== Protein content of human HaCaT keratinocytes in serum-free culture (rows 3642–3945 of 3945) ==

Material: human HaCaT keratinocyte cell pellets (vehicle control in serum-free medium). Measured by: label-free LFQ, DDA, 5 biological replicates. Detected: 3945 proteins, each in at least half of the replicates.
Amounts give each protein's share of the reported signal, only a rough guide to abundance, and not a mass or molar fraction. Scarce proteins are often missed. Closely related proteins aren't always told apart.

Rank	Gene	Share (ppm)	Seen in
3642	PALS2	3	4/5
3643	DVL2	3	5/5
3644	CKS1B	3	4/5
3645	ECSIT	3	4/5
3646	WDR75	2.9	3/5
3647	NACC1	2.9	5/5
3648	NRF1	2.9	5/5
3649	ATE1	2.9	3/5
3650	DOCK7	2.9	5/5
3651	RABGAP1L	2.9	4/5
3652	IGF2R	2.9	4/5
3653	DCP1A	2.9	5/5
3654	TCEAL1	2.9	4/5
3655	GTF2E2	2.9	5/5
3656	ERCC5	2.9	5/5
3657	TBCC	2.9	3/5
3658	PUM2	2.8	5/5
3659	AFF4	2.8	5/5
3660	RABIF	2.8	4/5
3661	KIF13B	2.8	5/5
3662	PON2	2.8	5/5
3663	GNPAT	2.8	5/5
3664	RNF7	2.8	5/5
3665	RALBP1	2.8	5/5
3666	RRAS	2.8	5/5
3667	ATF7IP	2.8	4/5
3668	NEFL	2.8	4/5
3669	ZMYND8	2.8	4/5
3670	RACGAP1	2.8	5/5
3671	TBC1D4	2.8	3/5
3672	PPIL2	2.8	4/5
3673	MEF2A/MEF2C/MEF2D	2.8	5/5
3674	MRPL35	2.8	4/5
3675	BDH1	2.8	5/5
3676	CHTF18	2.8	5/5
3677	HELZ2	2.8	5/5
3678	RNF214	2.8	4/5
3679	AMOTL1	2.8	4/5
3680	SDE2	2.8	4/5
3681	UTP23	2.8	5/5
3682	MMS19	2.7	4/5
3683	MECP2	2.7	4/5
3684	DCUN1D5	2.7	4/5
3685	CNTLN	2.7	3/5
3686	ELP3	2.7	5/5
3687	ZNF687	2.7	5/5
3688	DHTKD1	2.7	5/5
3689	PGGT1B	2.7	4/5
3690	ASAH1	2.7	3/5
3691	PDE6D	2.7	4/5
3692	IMP3	2.7	3/5
3693	MAP2	2.7	5/5
3694	FUNDC2	2.7	5/5
3695	ACSL4	2.7	4/5
3696	RAB2B	2.7	4/5
3697	CCNT1	2.6	5/5
3698	F3	2.6	3/5
3699	LAMA3	2.6	5/5
3700	MED4	2.6	3/5
3701	RPS19BP1	2.6	4/5
3702	POLR1B	2.6	5/5
3703	AP4S1	2.6	4/5
3704	RAP2C	2.6	4/5
3705	CCDC90B	2.6	4/5
3706	ARPIN	2.6	4/5
3707	SP3	2.6	3/5
3708	CBL	2.6	3/5
3709	CLCA2	2.6	5/5
3710	UBE2O	2.6	4/5
3711	UFSP2	2.6	4/5
3712	UAP1	2.6	5/5
3713	EXD2	2.6	5/5
3714	RALGPS2	2.6	5/5
3715	C1orf52	2.6	5/5
3716	ATG5	2.6	4/5
3717	ARNT	2.6	4/5
3718	K7EQG2	2.6	3/5
3719	FAR1	2.5	5/5
3720	ADO	2.5	5/5
3721	AACS	2.5	5/5
3722	TRAF6	2.5	5/5
3723	CCDC134	2.5	5/5
3724	ODR4	2.5	5/5
3725	MINPP1	2.5	3/5
3726	FXN	2.5	3/5
3727	FN3KRP	2.5	5/5
3728	CDK2	2.5	3/5
3729	PDF	2.5	4/5
3730	TBRG4	2.5	3/5
3731	RBMS2	2.5	5/5
3732	GALNT5	2.5	3/5
3733	TPBG	2.5	5/5
3734	PALM2AKAP2	2.5	5/5
3735	OTUD6B	2.5	4/5
3736	PALS1	2.5	4/5
3737	NIPBL	2.5	5/5
3738	IFT74	2.5	4/5
3739	SNX27	2.5	4/5
3740	DNTTIP1	2.5	5/5
3741	WBP2	2.4	4/5
3742	RELCH	2.4	4/5
3743	MLH1	2.4	3/5
3744	KCMF1	2.4	3/5
3745	PRMT3	2.4	4/5
3746	SIN3B	2.4	3/5
3747	MARCKSL1	2.4	5/5
3748	LIG1	2.4	4/5
3749	MRPL34	2.4	5/5
3750	GOLM2	2.4	4/5
3751	CHMP4C	2.4	3/5
3752	WAC	2.4	3/5
3753	THEM5	2.4	3/5
3754	TAF4	2.4	5/5
3755	OAS1	2.3	3/5
3756	NEBL	2.3	5/5
3757	ZNF830	2.3	5/5
3758	SOWAHC	2.3	4/5
3759	CFAP20	2.3	4/5
3760	EFNB1	2.3	4/5
3761	RPAIN	2.3	5/5
3762	TCF20	2.3	4/5
3763	SEPTIN5	2.3	4/5
3764	SH3BP5L	2.3	4/5
3765	SIRT6	2.3	5/5
3766	PLGRKT	2.3	4/5
3767	RHOB	2.3	3/5
3768	CEPT1	2.3	5/5
3769	PHLDA1	2.3	5/5
3770	CRTAP	2.3	5/5
3771	CASC3	2.3	3/5
3772	GAN	2.3	5/5
3773	COMMD8	2.2	5/5
3774	WIZ	2.2	4/5
3775	COMMD10	2.2	5/5
3776	ANLN	2.2	5/5
3777	PPP1R10	2.2	3/5
3778	PAAF1	2.2	4/5
3779	RPP40	2.2	4/5
3780	CLCA4	2.2	3/5
3781	COL7A1	2.2	5/5
3782	LRRC8D	2.2	5/5
3783	DNAJB12	2.2	4/5
3784	PDIA5	2.2	5/5
3785	PHF2	2.2	4/5
3786	EIF4G3	2.2	5/5
3787	HDHD2	2.2	5/5
3788	CHD1L	2.2	5/5
3789	BAZ2A	2.1	5/5
3790	GDAP1	2.1	5/5
3791	CASZ1	2.1	3/5
3792	TRIM22	2.1	5/5
3793	PLEKHA6	2.1	4/5
3794	MED27	2.1	4/5
3795	MED30	2.1	3/5
3796	DNAJC10	2.1	4/5
3797	PTER	2.1	3/5
3798	CORO7	2.1	5/5
3799	NVL	2.1	5/5
3800	APP	2.1	4/5
3801	DUS3L	2.1	4/5
3802	GPR180	2.1	5/5
3803	UBE3A	2.1	4/5
3804	GSDME	2.1	5/5
3805	ARHGEF5	2.1	5/5
3806	BICDL2	2	4/5
3807	EMC7	2	3/5
3808	ITGB8	2	5/5
3809	WASH6P/WASH3P/WASH2P/…	2	3/5
3810	LARP4	2	4/5
3811	ZFPL1	2	4/5
3812	TAMM41	2	4/5
3813	POLR3F	2	3/5
3814	LACTB	2	3/5
3815	ATXN7L3B	2	3/5
3816	MAGT1	2	3/5
3817	L3HYPDH	2	4/5
3818	NEPRO	2	4/5
3819	TTC27	2	5/5
3820	AFG2B	2	5/5
3821	DNMBP	2	5/5
3822	ADAP1	2	3/5
3823	USP19	1.9	3/5
3824	GSDMD	1.9	3/5
3825	QRSL1	1.9	4/5
3826	USP16	1.9	4/5
3827	AKAP17A	1.9	5/5
3828	ANAPC10	1.9	5/5
3829	TMA16	1.9	5/5
3830	TRIM47	1.9	5/5
3831	CLASRP	1.9	4/5
3832	INTS6/INTS6L	1.9	4/5
3833	VPS39	1.9	5/5
3834	ZMYM3	1.9	4/5
3835	DCK	1.8	4/5
3836	ELP4	1.8	3/5
3837	SMC6	1.8	4/5
3838	RNF213	1.8	3/5
3839	PATJ	1.8	5/5
3840	NCF2	1.8	3/5
3841	MED24	1.8	3/5
3842	BIRC2/BIRC3	1.8	4/5
3843	H2AC7	1.8	5/5
3844	TDRKH	1.8	4/5
3845	RGS10	1.8	5/5
3846	FAM120C	1.8	3/5
3847	COG8	1.8	5/5
3848	KAT8	1.8	3/5
3849	PRIM1	1.7	5/5
3850	CSTF2T	1.7	5/5
3851	RABEP1	1.7	4/5
3852	TTC9C	1.7	3/5
3853	MTIF2	1.7	5/5
3854	AMDHD2	1.6	4/5
3855	RUSF1	1.6	3/5
3856	DDX52	1.6	4/5
3857	CDC23	1.6	5/5
3858	CCNH	1.6	3/5
3859	SRA1	1.6	5/5
3860	HSPA12A	1.6	5/5
3861	IAH1	1.6	3/5
3862	MFN1	1.6	3/5
3863	BPGM	1.6	3/5
3864	STK4	1.6	3/5
3865	GPX1	1.5	3/5
3866	ACBD5	1.5	3/5
3867	QTRT2	1.5	3/5
3868	CHD8	1.5	3/5
3869	ELP2	1.5	3/5
3870	PRODH	1.5	3/5
3871	ADPGK	1.5	3/5
3872	RBBP5	1.5	5/5
3873	AGPAT2	1.5	4/5
3874	THBS1	1.5	3/5
3875	TRAF2	1.5	3/5
3876	CMTR1	1.5	4/5
3877	MED14	1.5	3/5
3878	MARVELD2	1.5	3/5
3879	PPP4R3B/PPP4R3A	1.4	4/5
3880	EXOG	1.4	5/5
3881	BCL9L	1.4	3/5
3882	CEP41	1.4	3/5
3883	SLU7	1.4	3/5
3884	NCAPH2	1.4	4/5
3885	METTL1	1.4	3/5
3886	EP400	1.4	3/5
3887	FRMD6	1.4	5/5
3888	USP24	1.4	4/5
3889	PLSCR1	1.3	3/5
3890	HSD11B2	1.3	4/5
3891	INTS14	1.3	3/5
3892	SYNPO	1.3	4/5
3893	SCAF8	1.3	3/5
3894	CALD1	1.3	3/5
3895	TAF6	1.3	4/5
3896	VTI1A	1.3	3/5
3897	TMEM201	1.3	3/5
3898	ACP3	1.3	4/5
3899	GPALPP1	1.3	4/5
3900	DNAJB6	1.3	4/5
3901	KRT23	1.3	3/5
3902	MAP3K2	1.3	5/5
3903	TNFAIP8	1.3	5/5
3904	MAST4	1.2	4/5
3905	TGOLN2	1.2	4/5
3906	RPP25L	1.2	5/5
3907	MED31	1.2	4/5
3908	YTHDC2	1.2	3/5
3909	MIDEAS	1.2	3/5
3910	STRN4	1.1	4/5
3911	BAG4	1.1	3/5
3912	INTS1	1.1	3/5
3913	ECD	1.1	4/5
3914	PPP4R1	1.1	3/5
3915	GINS1	1.1	3/5
3916	ADAM15	1.1	3/5
3917	COG5	1.1	3/5
3918	NUMBL	1.1	3/5
3919	MGAT1	1	3/5
3920	COQ5	0.99	3/5
3921	NGDN	0.94	4/5
3922	RFX5	0.94	4/5
3923	CCDC9	0.91	4/5
3924	MGST3	0.91	3/5
3925	FABP4	0.87	3/5
3926	RPL36AL	0.87	3/5
3927	ANO6	0.79	5/5
3928	PHIP	0.78	3/5
3929	TRAPPC2L	0.76	3/5
3930	SFXN4	0.75	3/5
3931	TRMT5	0.74	3/5
3932	PLXNA1	0.73	3/5
3933	OPLAH	0.73	3/5
3934	ACTR5	0.71	3/5
3935	ERGIC3	0.7	3/5
3936	RRAGC/RRAGD	0.68	3/5
3937	CTDSPL2	0.67	3/5
3938	SIRT3	0.63	4/5
3939	KMT2A	0.63	4/5
3940	TPX2	0.61	3/5
3941	FASTKD5	0.52	3/5
3942	TRUB1	0.51	3/5
3943	MTFR1	0.45	3/5
3944	ZDHHC13	0.38	3/5
3945	SULT1A4/SULT1A3/SULT1A1	0.25	3/5